## Proteome of wild-type mouse primary cortico-hippocampal neuron cultures (rows 1–379 of 3798)

Cortico-hippocampal neurons were isolated from mice carrying floxed Atg5 and a tamoxifen-inducible Cre, then kept in culture for about two weeks. These cultures received only the ethanol vehicle rather than tamoxifen, so Atg5 stays intact. Atg5 is a core autophagy gene needed to attach LC3 to membranes and form autophagosomes, and these cells serve as the autophagy-competent reference.

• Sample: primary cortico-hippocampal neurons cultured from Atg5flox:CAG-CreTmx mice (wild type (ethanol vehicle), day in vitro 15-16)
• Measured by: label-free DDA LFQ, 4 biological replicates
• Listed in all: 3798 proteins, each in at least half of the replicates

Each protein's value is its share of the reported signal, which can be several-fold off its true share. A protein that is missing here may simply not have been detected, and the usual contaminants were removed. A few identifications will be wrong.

| rank | gene | protein | abundance (ppm) |
| --- | --- | --- | --- |
| 1 | Actg1 | Actin, cytoplasmic 2 | 28000 |
| 2 | Tubb4b | Tubulin beta-4B chain | 24000 |
| 3 | Tuba1a/Tuba3a | Tubulin alpha-1A chain | 22000 |
| 4 | Vim | Vimentin | 15000 |
| 5 | Ckb | Creatine kinase B-type | 11000 |
| 6 | Ywhaz | 14-3-3 protein zeta/delta | 10000 |
| 7 | Hspa8 | Heat shock cognate 71 kDa protein | 10000 |
| 8 | Sptan1 | Spectrin alpha chain, non-erythrocytic 1 | 9900 |
| 9 | Eef1a1 | Elongation factor 1-alpha 1 | 8800 |
| 10 | Eno1 | Alpha-enolase | 8800 |
| 11 | Gapdh | Glyceraldehyde-3-phosphate dehydrogenase | 8700 |
| 12 | Aldoa | Fructose-bisphosphate aldolase A | 8500 |
| 13 | Pkm | Pyruvate kinase PKM | 7700 |
| 14 | Dpysl2 | Dihydropyrimidinase-related protein 2 | 7300 |
| 15 | Atp1a3 | Sodium/potassium-transporting ATPase subunit alpha-3 | 7300 |
| 16 | Cltc | Clathrin heavy chain 1 | 7200 |
| 17 | Sptbn1 | Spectrin beta chain, non-erythrocytic 1 | 7000 |
| 18 | Atp5f1b | ATP synthase F(1) complex catalytic subunit beta, mitochondrial | 6900 |
| 19 | Gfap | Glial fibrillary acidic protein | 6900 |
| 20 | Hsp90ab1 | Heat shock protein HSP 90-beta | 6800 |
| 21 | Gstm1 | Glutathione S-transferase Mu 1 | 6600 |
| 22 | Prdx6 | Peroxiredoxin-6 | 6400 |
| 23 | Atp5f1a | ATP synthase F(1) complex subunit alpha, mitochondrial | 6400 |
| 24 | Mdh2 | Malate dehydrogenase, mitochondrial | 6100 |
| 25 | Crmp1 | Dihydropyrimidinase-related protein 1 | 6100 |
| 26 | Pgk1 | Phosphoglycerate kinase 1 | 5700 |
| 27 | Dync1h1 | Cytoplasmic dynein 1 heavy chain 1 | 5600 |
| 28 | Ywhae | 14-3-3 protein epsilon | 5400 |
| 29 | Ywhag | 14-3-3 protein gamma | 5100 |
| 30 | Dpysl3 | Dihydropyrimidinase-related protein 3 | 4900 |
| 31 | Ncam1 | Neural cell adhesion molecule 1 | 4900 |
| 32 | Psap | Prosaposin | 4400 |
| 33 | Slc25a4 | ADP/ATP translocase 1 | 4300 |
| 34 | Ldha | L-lactate dehydrogenase A chain | 4200 |
| 35 | Eef2 | Elongation factor 2 | 4200 |
| 36 | Gpi | Glucose-6-phosphate isomerase | 4100 |
| 37 | Dpysl5 | Dihydropyrimidinase-related protein 5 | 4100 |
| 38 | Map2 | Microtubule-associated protein 2 | 4100 |
| 39 | Myh10 | Myosin-10 | 4000 |
| 40 | Flna | Filamin-A | 3900 |
| 41 | Cfl1 | Cofilin-1 | 3900 |
| 42 | Prdx1 | Peroxiredoxin-1 | 3900 |
| 43 | Tubb2b | Tubulin beta-2B chain | 3600 |
| 44 | Tkt | Transketolase | 3600 |
| 45 | Hsp90aa1 | Heat shock protein HSP 90-alpha | 3600 |
| 46 | Got2 | Aspartate aminotransferase, mitochondrial | 3400 |
| 47 | Vcp | Transitional endoplasmic reticulum ATPase | 3300 |
| 48 | Glul | Glutamine synthetase | 3300 |
| 49 | Ppia | Peptidyl-prolyl cis-trans isomerase A | 3200 |
| 50 | Calm3/Calm2/Calm1/… | Calmodulin-3 | 3200 |
| 51 | Aco2 | Aconitate hydratase, mitochondrial | 3200 |
| 52 | Rps27a | Ubiquitin-ribosomal protein eS31 fusion protein | 3200 |
| 53 | Aldoc | Fructose-bisphosphate aldolase C | 3200 |
| 54 | Actn4 | Alpha-actinin-4 | 3100 |
| 55 | Tpi1 | Triosephosphate isomerase | 3100 |
| 56 | Pdia3 | Protein disulfide-isomerase A3 | 3000 |
| 57 | Tubb3 | Tubulin beta-3 chain | 3000 |
| 58 | Camk2b | Calcium/calmodulin-dependent protein kinase type II subunit beta | 2900 |
| 59 | Uba1 | Ubiquitin-like modifier-activating enzyme 1 | 2900 |
| 60 | Gdi1 | Rab GDP dissociation inhibitor alpha | 2900 |
| 61 | Myh9 | Myosin-9 | 2800 |
| 62 | Hspa9 | Stress-70 protein, mitochondrial | 2800 |
| 63 | Dbi | Acyl-CoA-binding protein | 2800 |
| 64 | Ldhb | L-lactate dehydrogenase B chain | 2700 |
| 65 | Tubb5 | Tubulin beta-5 chain | 2700 |
| 66 | Vdac1 | Non-selective voltage-gated ion channel VDAC1 | 2600 |
| 67 | Anxa5 | Annexin A5 | 2600 |
| 68 | Actn1 | Alpha-actinin-1 | 2500 |
| 69 | Glud1 | Glutamate dehydrogenase 1, mitochondrial | 2500 |
| 70 | Stam | Signal transducing adapter molecule 1 | 2500 |
| 71 | Mdh1 | Malate dehydrogenase, cytoplasmic | 2500 |
| 72 | Uchl1 | Ubiquitin carboxyl-terminal hydrolase isozyme L1 | 2400 |
| 73 | Actc1 | Actin, alpha cardiac muscle 1 | 2400 |
| 74 | Prdx2 | Peroxiredoxin-2 | 2400 |
| 75 | Fabp7 | Fatty acid-binding protein, brain | 2300 |
| 76 | Sod1 | Superoxide dismutase [Cu-Zn] | 2300 |
| 77 | Gnao1 | Guanine nucleotide-binding protein G(o) subunit alpha | 2300 |
| 78 | Gnb2 | Guanine nucleotide-binding protein G(I)/G(S)/G(T) subunit beta-2 | 2300 |
| 79 | Hspd1 | 60 kDa heat shock protein, mitochondrial | 2200 |
| 80 | Stxbp1 | Syntaxin-binding protein 1 | 2200 |
| 81 | Pebp1 | Phosphatidylethanolamine-binding protein 1 | 2200 |
| 82 | Flnb | Filamin-B | 2100 |
| 83 | Atp6v1a | V-type proton ATPase catalytic subunit A | 2100 |
| 84 | Fscn1 | Fascin | 2100 |
| 85 | Pygb | Glycogen phosphorylase, brain form | 2100 |
| 86 | Mapt | Microtubule-associated protein tau | 2100 |
| 87 | Plec | Plectin | 2100 |
| 88 | Calr | Calreticulin | 2100 |
| 89 | Map2k1 | Dual specificity mitogen-activated protein kinase kinase 1 | 2100 |
| 90 | Rtn1 | Reticulon-1 | 2100 |
| 91 | Pgam1 | Phosphoglycerate mutase 1 | 2100 |
| 92 | Hnrnpa2b1 | Heterogeneous nuclear ribonucleoproteins A2/B1 | 2000 |
| 93 | Stmn1 | Stathmin | 2000 |
| 94 | Ank2 | Ankyrin-2 | 2000 |
| 95 | Wdr1 | WD repeat-containing protein 1 | 2000 |
| 96 | Gap43 | Neuromodulin | 1900 |
| 97 | Basp1 | Brain acid soluble protein 1 | 1900 |
| 98 | Psma1 | Proteasome subunit alpha type-1 | 1900 |
| 99 | Nme2 | Nucleoside diphosphate kinase B | 1900 |
| 100 | Ephx1 | Epoxide hydrolase 1 | 1900 |
| 101 | Hspa4 | Heat shock 70 kDa protein 4 | 1900 |
| 102 | Ezr | Ezrin | 1800 |
| 103 | Ppp2r1a | Serine/threonine-protein phosphatase 2A 65 kDa regulatory subunit A alpha isoform | 1800 |
| 104 | Fasn | Fatty acid synthase | 1800 |
| 105 | Msn | Moesin | 1800 |
| 106 | Atp1a1 | Sodium/potassium-transporting ATPase subunit alpha-1 | 1800 |
| 107 | Map1b | Microtubule-associated protein 1B | 1800 |
| 108 | Ap2b1 | AP-2 complex subunit beta | 1800 |
| 109 | Dhrs1 | Dehydrogenase/reductase SDR family member 1 | 1700 |
| 110 | Gpm6a | Neuronal membrane glycoprotein M6-a | 1700 |
| 111 | Ddah1 | N(G),N(G)-dimethylarginine dimethylaminohydrolase 1 | 1700 |
| 112 | Ywhaq | 14-3-3 protein theta | 1700 |
| 113 | Hspa5 | Endoplasmic reticulum chaperone BiP | 1700 |
| 114 | Aldh1l1 | Cytosolic 10-formyltetrahydrofolate dehydrogenase | 1700 |
| 115 | Hk1 | Hexokinase-1 | 1600 |
| 116 | Hnrnpk | Heterogeneous nuclear ribonucleoprotein K | 1600 |
| 117 | Hsp90b1 | Endoplasmin | 1600 |
| 118 | Ctsb | Cathepsin B | 1600 |
| 119 | Atp1b1 | Sodium/potassium-transporting ATPase subunit beta-1 | 1600 |
| 120 | Slc25a3 | Solute carrier family 25 member 3 | 1600 |
| 121 | Crip2 | Cysteine-rich protein 2 | 1600 |
| 122 | Gdi2 | Rab GDP dissociation inhibitor beta | 1600 |
| 123 | Uqcrc2 | Cytochrome b-c1 complex subunit 2, mitochondrial | 1500 |
| 124 | Camk2a | Calcium/calmodulin-dependent protein kinase type II subunit alpha | 1500 |
| 125 | Atp6v1b2 | V-type proton ATPase subunit B, brain isoform | 1500 |
| 126 | Pfkm | ATP-dependent 6-phosphofructokinase, muscle type | 1500 |
| 127 | Cap1 | Adenylyl cyclase-associated protein 1 | 1500 |
| 128 | Arf3 | ADP-ribosylation factor 3 | 1500 |
| 129 | Ctsd | Cathepsin D | 1500 |
| 130 | P4hb | Protein disulfide-isomerase | 1500 |
| 131 | Rtn4 | Reticulon-4 | 1400 |
| 132 | Nsf | Vesicle-fusing ATPase | 1400 |
| 133 | Tpm1 | Tropomyosin alpha-1 chain | 1400 |
| 134 | Ywhah | 14-3-3 protein eta | 1400 |
| 135 | Atp1a2 | Sodium/potassium-transporting ATPase subunit alpha-2 | 1400 |
| 136 | Uqcrc1 | Cytochrome b-c1 complex subunit 1, mitochondrial | 1400 |
| 137 | Got1 | Aspartate aminotransferase, cytoplasmic | 1300 |
| 138 | Mif | Macrophage migration inhibitory factor | 1300 |
| 139 | Arhgdia | Rho GDP-dissociation inhibitor 1 | 1300 |
| 140 | Cs | Citrate synthase, mitochondrial | 1300 |
| 141 | Nme1 | Nucleoside diphosphate kinase A | 1300 |
| 142 | Oxct1 | Succinyl-CoA:3-ketoacid coenzyme A transferase 1, mitochondrial | 1300 |
| 143 | Atp2b1 | Plasma membrane calcium-transporting ATPase 1 | 1300 |
| 144 | Pc | Pyruvate carboxylase, mitochondrial | 1200 |
| 145 | Stip1 | Stress-induced-phosphoprotein 1 | 1200 |
| 146 | Apoe | Apolipoprotein E | 1200 |
| 147 | Immt | MICOS complex subunit Mic60 | 1200 |
| 148 | Cct8 | T-complex protein 1 subunit theta | 1200 |
| 149 | Ywhab | 14-3-3 protein beta/alpha | 1200 |
| 150 | Npepps | Puromycin-sensitive aminopeptidase | 1200 |
| 151 | Ass1 | Argininosuccinate synthase | 1200 |
| 152 | Canx | Calnexin | 1100 |
| 153 | Sdha | Succinate dehydrogenase [ubiquinone] flavoprotein subunit, mitochondrial | 1100 |
| 154 | Idh3a | Isocitrate dehydrogenase [NAD] subunit alpha, mitochondrial | 1100 |
| 155 | Fabp5 | Fatty acid-binding protein 5 | 1100 |
| 156 | Dnm1 | Dynamin-1 | 1100 |
| 157 | Ppp3ca | Protein phosphatase 3 catalytic subunit alpha | 1100 |
| 158 | Pea15 | Astrocytic phosphoprotein PEA-15 | 1100 |
| 159 | Cct6a | T-complex protein 1 subunit zeta | 1100 |
| 160 | Lrp1 | Prolow-density lipoprotein receptor-related protein 1 | 1100 |
| 161 | Cct2 | T-complex protein 1 subunit beta | 1100 |
| 162 | Ran/Rasl2-9 | GTP-binding nuclear protein Ran | 1100 |
| 163 | Nbea | Neurobeachin | 1100 |
| 164 | Prdx5 | Peroxiredoxin-5, mitochondrial | 1100 |
| 165 | Cand1 | Cullin-associated NEDD8-dissociated protein 1 | 1100 |
| 166 | Eef1g | Elongation factor 1-gamma | 1100 |
| 167 | Dclk1 | Serine/threonine-protein kinase DCLK1 | 1000 |
| 168 | Hnrnpa1 | Heterogeneous nuclear ribonucleoprotein A1 | 1000 |
| 169 | Gnb1 | Guanine nucleotide-binding protein G(I)/G(S)/G(T) subunit beta-1 | 1000 |
| 170 | Gpc4 | Glypican-4 | 1000 |
| 171 | Hba | Hemoglobin subunit alpha | 1000 |
| 172 | Ap2a1 | AP-2 complex subunit alpha-1 | 1000 |
| 173 | Anxa3 | Annexin A3 | 990 |
| 174 | Vcl | Vinculin | 990 |
| 175 | Cnn3 | Calponin-3 | 970 |
| 176 | Cyb5r3 | NADH-cytochrome b5 reductase 3 | 970 |
| 177 | Tubb4a | Tubulin beta-4A chain | 970 |
| 178 | Cct5 | T-complex protein 1 subunit epsilon | 960 |
| 179 | Tcp1 | T-complex protein 1 subunit alpha | 950 |
| 180 | Cttn | Src substrate cortactin | 950 |
| 181 | Ugp2 | UTP--glucose-1-phosphate uridylyltransferase | 950 |
| 182 | Dbn1 | Drebrin | 940 |
| 183 | Taldo1 | Transaldolase | 930 |
| 184 | Cct4 | T-complex protein 1 subunit delta | 930 |
| 185 | Tuba1b | Tubulin alpha-1B chain | 930 |
| 186 | Lgals1 | Galectin-1 | 920 |
| 187 | Atp2a2 | Sarcoplasmic/endoplasmic reticulum calcium ATPase 2 | 920 |
| 188 | Map1a | Microtubule-associated protein 1A | 920 |
| 189 | Vsnl1 | Visinin-like protein 1 | 910 |
| 190 | H4c1 | Histone H4 | 900 |
| 191 | Fhl1 | Four and a half LIM domains protein 1 | 900 |
| 192 | Cct3 | T-complex protein 1 subunit gamma | 890 |
| 193 | Rpn1 | Dolichyl-diphosphooligosaccharide--protein glycosyltransferase subunit 1 | 890 |
| 194 | Macf1 | Microtubule-actin cross-linking factor 1, isoforms 1/2/3/4 | 880 |
| 195 | Snap25 | Synaptosomal-associated protein 25 | 880 |
| 196 | Anp32a | Acidic leucine-rich nuclear phosphoprotein 32 family member A | 880 |
| 197 | Acat1 | Acetyl-CoA acetyltransferase, mitochondrial | 880 |
| 198 | Ppp1ca | Serine/threonine-protein phosphatase PP1-alpha catalytic subunit | 880 |
| 199 | Tufm | Elongation factor Tu, mitochondrial | 870 |
| 200 | Idh1 | Isocitrate dehydrogenase [NADP] cytoplasmic | 870 |
| 201 | Oat | Ornithine aminotransferase, mitochondrial | 870 |
| 202 | Dpysl4 | Dihydropyrimidinase-related protein 4 | 870 |
| 203 | Atp5pd | ATP synthase peripheral stalk subunit d, mitochondrial | 860 |
| 204 | Syn1 | Synapsin-1 | 860 |
| 205 | Glrx3 | Glutaredoxin-3 | 860 |
| 206 | Marcks | Myristoylated alanine-rich C-kinase substrate | 860 |
| 207 | Skp1 | S-phase kinase-associated protein 1 | 840 |
| 208 | Eif4a2 | Eukaryotic initiation factor 4A-II | 840 |
| 209 | Arpc2 | Actin-related protein 2/3 complex subunit 2 | 830 |
| 210 | Gpd2 | Glycerol-3-phosphate dehydrogenase, mitochondrial | 830 |
| 211 | Vapa | Vesicle-associated membrane protein-associated protein A | 830 |
| 212 | Slc25a12 | Electrogenic aspartate/glutamate antiporter SLC25A12, mitochondrial | 830 |
| 213 | Rtn3 | Reticulon-3 | 830 |
| 214 | Nptn | Neuroplastin | 820 |
| 215 | Dynll1 | Dynein light chain 1, cytoplasmic | 820 |
| 216 | Cox4i1 | Cytochrome c oxidase subunit 4 isoform 1, mitochondrial | 820 |
| 217 | Actr3 | Actin-related protein 3 | 810 |
| 218 | Atp5pb | ATP synthase peripheral stalk subunit b, mitochondrial | 810 |
| 219 | S100a6 | Protein S100-A6 | 800 |
| 220 | Arpc1a | Actin-related protein 2/3 complex subunit 1A | 800 |
| 221 | Sod2 | Superoxide dismutase [Mn], mitochondrial | 790 |
| 222 | Septin2 | Septin-2 | 790 |
| 223 | Map4 | Microtubule-associated protein 4 | 790 |
| 224 | Acot7 | Cytosolic acyl coenzyme A thioester hydrolase | 790 |
| 225 | Myl6 | Myosin light polypeptide 6 | 790 |
| 226 | Afdn | Afadin | 780 |
| 227 | Dld | Dihydrolipoyl dehydrogenase, mitochondrial | 780 |
| 228 | Snap91 | Clathrin coat assembly protein AP180 | 780 |
| 229 | Ppp2ca | Serine/threonine-protein phosphatase 2A catalytic subunit alpha isoform | 780 |
| 230 | Mtco2 | Cytochrome c oxidase subunit 2 | 780 |
| 231 | Hbb-b1 | Hemoglobin subunit beta-1 | 780 |
| 232 | Acsbg1 | Long-chain-fatty-acid--CoA ligase ACSBG1 | 780 |
| 233 | L1cam | Neural cell adhesion molecule L1 | 770 |
| 234 | Slc1a3 | Excitatory amino acid transporter 1 | 770 |
| 235 | Hsph1 | Heat shock protein 105 kDa | 770 |
| 236 | Septin7 | Septin-7 | 770 |
| 237 | Tpt1 | Translationally-controlled tumor protein | 770 |
| 238 | Vps35 | Vacuolar protein sorting-associated protein 35 | 760 |
| 239 | Actr2 | Actin-related protein 2 | 760 |
| 240 | Ganab | Neutral alpha-glucosidase AB | 750 |
| 241 | Capza2 | F-actin-capping protein subunit alpha-2 | 750 |
| 242 | Cox5a | Cytochrome c oxidase subunit 5A, mitochondrial | 750 |
| 243 | Syt1 | Synaptotagmin-1 | 750 |
| 244 | Fh | Fumarate hydratase, mitochondrial | 750 |
| 245 | Kpnb1 | Importin subunit beta-1 | 750 |
| 246 | Ndufs1 | NADH-ubiquinone oxidoreductase 75 kDa subunit, mitochondrial | 740 |
| 247 | Pfkp | ATP-dependent 6-phosphofructokinase, platelet type | 740 |
| 248 | Atp5f1c | ATP synthase F(1) complex subunit gamma, mitochondrial | 730 |
| 249 | Rpl11 | Large ribosomal subunit protein uL5 | 730 |
| 250 | Pdia4 | Protein disulfide-isomerase A4 | 720 |
| 251 | Calu | Calumenin | 720 |
| 252 | Vdac2 | Non-selective voltage-gated ion channel VDAC2 | 720 |
| 253 | Pdha1 | Pyruvate dehydrogenase E1 component subunit alpha, somatic form, mitochondrial | 720 |
| 254 | Dnm1l | Dynamin-1-like protein | 710 |
| 255 | Acly | ATP-citrate synthase | 710 |
| 256 | Lasp1 | LIM and SH3 domain protein 1 | 710 |
| 257 | Plbd2 | Putative phospholipase B-like 2 | 710 |
| 258 | Park7 | Parkinson disease protein 7 homolog | 690 |
| 259 | Hnrnph1 | Heterogeneous nuclear ribonucleoprotein H | 690 |
| 260 | Psma3 | Proteasome subunit alpha type-3 | 690 |
| 261 | Scrn1 | Secernin-1 | 690 |
| 262 | Esd | S-formylglutathione hydrolase | 680 |
| 263 | Ncdn | Neurochondrin | 680 |
| 264 | Dars1 | Aspartate--tRNA ligase, cytoplasmic | 680 |
| 265 | Dstn | Destrin | 680 |
| 266 | Pfn1 | Profilin-1 | 680 |
| 267 | Cycs | Cytochrome c, somatic | 670 |
| 268 | Epb41l1 | Band 4.1-like protein 1 | 670 |
| 269 | Mtpn | Myotrophin | 670 |
| 270 | Nckap1 | Nck-associated protein 1 | 670 |
| 271 | Vdac3 | Non-selective voltage-gated ion channel VDAC3 | 670 |
| 272 | Hist1h2ap/Hist1h2ao/Hist1h2an/… | Histone H2A type 1-P | 670 |
| 273 | Eef1a2 | Elongation factor 1-alpha 2 | 660 |
| 274 | Mapk1 | Mitogen-activated protein kinase 1 | 660 |
| 275 | Csrp1 | Cysteine and glycine-rich protein 1 | 660 |
| 276 | Cyfip2 | Cytoplasmic FMR1-interacting protein 2 | 650 |
| 277 | Atp5if1 | ATPase inhibitor, mitochondrial | 650 |
| 278 | Gnaq | Guanine nucleotide-binding protein G(q) subunit alpha | 650 |
| 279 | Septin11 | Septin-11 | 650 |
| 280 | Cct7 | T-complex protein 1 subunit eta | 650 |
| 281 | Psmd2 | 26S proteasome non-ATPase regulatory subunit 2 | 650 |
| 282 | Aars1 | Alanine--tRNA ligase, cytoplasmic | 640 |
| 283 | Ap2a2 | AP-2 complex subunit alpha-2 | 640 |
| 284 | Txn | Thioredoxin | 640 |
| 285 | Rab6a | Ras-related protein Rab-6A | 640 |
| 286 | Cadps | Calcium-dependent secretion activator 1 | 640 |
| 287 | Ap2m1 | AP-2 complex subunit mu | 630 |
| 288 | Glo1 | Lactoylglutathione lyase | 630 |
| 289 | Acadvl | Very long-chain specific acyl-CoA dehydrogenase, mitochondrial | 630 |
| 290 | Rab1a | Ras-related protein Rab-1A | 630 |
| 291 | Tpm3 | Tropomyosin alpha-3 chain | 630 |
| 292 | Pabpc1 | Polyadenylate-binding protein 1 | 630 |
| 293 | Septin5 | Septin-5 | 620 |
| 294 | Abat | 4-aminobutyrate aminotransferase, mitochondrial | 620 |
| 295 | Rac1 | Ras-related C3 botulinum toxin substrate 1 | 620 |
| 296 | Ogdh | 2-oxoglutarate dehydrogenase complex component E1 | 620 |
| 297 | Cox6a1 | Cytochrome c oxidase subunit 6A1, mitochondrial | 610 |
| 298 | Usp5 | Ubiquitin carboxyl-terminal hydrolase 5 | 610 |
| 299 | Rab3a | Ras-related protein Rab-3A | 610 |
| 300 | Ahcy | Adenosylhomocysteinase | 610 |
| 301 | Hadha | Trifunctional enzyme subunit alpha, mitochondrial | 600 |
| 302 | Cxadr | Coxsackievirus and adenovirus receptor homolog | 600 |
| 303 | Pafah1b1 | Platelet-activating factor acetylhydrolase IB subunit beta | 600 |
| 304 | Dctn1 | Dynactin subunit 1 | 590 |
| 305 | Pgd | 6-phosphogluconate dehydrogenase, decarboxylating | 590 |
| 306 | Eif3a | Eukaryotic translation initiation factor 3 subunit A | 590 |
| 307 | Slc25a5 | ADP/ATP translocase 2 | 590 |
| 308 | Sema4d | Semaphorin-4D | 580 |
| 309 | Syn2 | Synapsin-2 | 580 |
| 310 | Add1 | Alpha-adducin | 580 |
| 311 | Napb | Beta-soluble NSF attachment protein | 580 |
| 312 | Gda | Guanine deaminase | 580 |
| 313 | Tagln3 | Transgelin-3 | 580 |
| 314 | Phgdh | D-3-phosphoglycerate dehydrogenase | 570 |
| 315 | Cox5b | Cytochrome c oxidase subunit 5B, mitochondrial | 570 |
| 316 | Lgals3 | Galectin-3 | 570 |
| 317 | Akr1b1 | Aldo-keto reductase family 1 member B1 | 570 |
| 318 | Hnrnpa3 | Heterogeneous nuclear ribonucleoprotein A3 | 570 |
| 319 | Snca | Alpha-synuclein | 560 |
| 320 | Me1 | NADP-dependent malic enzyme | 560 |
| 321 | Hint1 | Adenosine 5'-monophosphoramidase HINT1 | 560 |
| 322 | Cyc1 | Cytochrome c1, heme protein, mitochondrial | 560 |
| 323 | Bsg | Basigin | 560 |
| 324 | Tln1 | Talin-1 | 560 |
| 325 | H3c2 | Histone H3.2 | 550 |
| 326 | Cat | Catalase | 550 |
| 327 | Pfn2 | Profilin-2 | 550 |
| 328 | Hspe1 | 10 kDa heat shock protein, mitochondrial | 550 |
| 329 | Rpl7 | Large ribosomal subunit protein uL30 | 540 |
| 330 | Psma7 | Proteasome subunit alpha type-7 | 540 |
| 331 | Tsn | Translin | 540 |
| 332 | Psma5 | Proteasome subunit alpha type-5 | 540 |
| 333 | Gstp1/Gstp2 | Glutathione S-transferase P 1 | 540 |
| 334 | Kif5c | Kinesin heavy chain isoform 5C | 540 |
| 335 | Eif5a | Eukaryotic translation initiation factor 5A-1 | 530 |
| 336 | Anxa2 | Annexin A2 | 530 |
| 337 | Ptprr | Receptor-type tyrosine-protein phosphatase R | 530 |
| 338 | Atp6v1e1 | V-type proton ATPase subunit E 1 | 530 |
| 339 | Slc3a2 | Amino acid transporter heavy chain SLC3A2 | 530 |
| 340 | Rpl3 | Large ribosomal subunit protein uL3 | 530 |
| 341 | Rpl15 | Large ribosomal subunit protein eL15 | 530 |
| 342 | Atp5po | ATP synthase peripheral stalk subunit OSCP, mitochondrial | 530 |
| 343 | Rhoa | Transforming protein RhoA | 520 |
| 344 | Txnrd1 | Thioredoxin reductase 1, cytoplasmic | 520 |
| 345 | Psat1 | Phosphoserine aminotransferase | 520 |
| 346 | Ckmt1 | Creatine kinase U-type, mitochondrial | 520 |
| 347 | Rab11b/Rab11a | Ras-related protein Rab-11B | 520 |
| 348 | Septin9 | Septin-9 | 520 |
| 349 | Rida | 2-iminobutanoate/2-iminopropanoate deaminase | 510 |
| 350 | Capzb | F-actin-capping protein subunit beta | 510 |
| 351 | Mapk3 | Mitogen-activated protein kinase 3 | 510 |
| 352 | Sfpq | Splicing factor, proline- and glutamine-rich | 510 |
| 353 | Gpm6b | Neuronal membrane glycoprotein M6-b | 510 |
| 354 | Tomm70 | Mitochondrial import receptor subunit TOM70 | 510 |
| 355 | Arhgap12 | Rho GTPase-activating protein 12 | 510 |
| 356 | Marcksl1 | MARCKS-related protein | 510 |
| 357 | Ctnnb1 | Catenin beta-1 | 510 |
| 358 | Akap12 | A-kinase anchor protein 12 | 510 |
| 359 | Cotl1 | Coactosin-like protein | 500 |
| 360 | Prep | Prolyl endopeptidase | 500 |
| 361 | Mapre2 | Microtubule-associated protein RP/EB family member 2 | 500 |
| 362 | Phyhipl | Phytanoyl-CoA hydroxylase-interacting protein-like | 500 |
| 363 | Coro1a | Coronin-1A | 500 |
| 364 | H2bc4/H2bc18/H2bc9/… | Histone H2B type 1-C/E/G | 500 |
| 365 | Psmb1 | Proteasome subunit beta type-1 | 490 |
| 366 | Dctn2 | Dynactin subunit 2 | 490 |
| 367 | Eno2 | Gamma-enolase | 490 |
| 368 | Blmh | Bleomycin hydrolase | 490 |
| 369 | Fkbp4 | Peptidyl-prolyl cis-trans isomerase FKBP4 | 490 |
| 370 | Eprs1 | Bifunctional glutamate/proline--tRNA ligase | 490 |
| 371 | Mapre1 | Microtubule-associated protein RP/EB family member 1 | 490 |
| 372 | Rpl4 | Large ribosomal subunit protein uL4 | 490 |
| 373 | Ak1 | Adenylate kinase isoenzyme 1 | 490 |
| 374 | Ube2n | Ubiquitin-conjugating enzyme E2 N | 490 |
| 375 | Pdhb | Pyruvate dehydrogenase E1 component subunit beta, mitochondrial | 490 |
| 376 | Uqcrb | Cytochrome b-c1 complex subunit 7 | 490 |
| 377 | Tpm4 | Tropomyosin alpha-4 chain | 490 |
| 378 | Ptms | Parathymosin | 480 |
| 379 | Rack1 | Small ribosomal subunit protein RACK1 | 480 |

Cytoskeletal proteins (cytoplasmic actin, alpha and beta tubulins, non-erythrocytic spectrins) and glycolytic enzymes lead the list, together with neuronal markers such as Dpysl2, Atp1a3, Ncam1 and Map2. Gfap, vimentin and glutamine synthetase also rank high, so the cultures contain astrocytes alongside neurons and the profile is not purely neuronal.